## RAB4A – Ras-related protein Rab-4A, Bos taurus

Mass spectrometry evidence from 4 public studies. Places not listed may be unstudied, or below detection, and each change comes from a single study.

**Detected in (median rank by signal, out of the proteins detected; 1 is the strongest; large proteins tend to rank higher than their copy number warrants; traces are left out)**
- submandibular gland  #870 of 3100 (1 study)
- kidney  #2300 of 5200 (1 study)
- sperm  #1600 of 2500 (1 study)

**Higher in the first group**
- conventional differentiation medium vs undifferentiated myoblasts in myoblast medium, in primary bovine myoblast lines derived from skeletal muscle and expanded in culture: 2.1x (n=2)